Title: E3 SUMO-protein ligase NSE2 (nsmce2) in Xenopus laevis [Q7ZXH2]

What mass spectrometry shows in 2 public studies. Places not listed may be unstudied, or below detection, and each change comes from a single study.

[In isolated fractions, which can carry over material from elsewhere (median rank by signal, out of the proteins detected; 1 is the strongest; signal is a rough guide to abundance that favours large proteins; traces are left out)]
* egg extract, chromatin [#210 of 1100 (1 study)]

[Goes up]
* UV-C (2000 J/m2) treated vs untreated sperm chromatin, both in mock-depleted extract — chromatin-bound proteins from sperm chromatin incubated in Xenopus laevis egg extract — 2.1-fold (n=4)
* Polk depletion vs mock depletion, on UV-C treated sperm chromatin — chromatin-bound proteins from sperm chromatin incubated in Xenopus laevis egg extract — 1.8-fold (n=4)

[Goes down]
* Rev1 depletion vs mock depletion, on UV-C treated sperm chromatin — chromatin-bound proteins from sperm chromatin incubated in Xenopus laevis egg extract — 1.5-fold (n=4)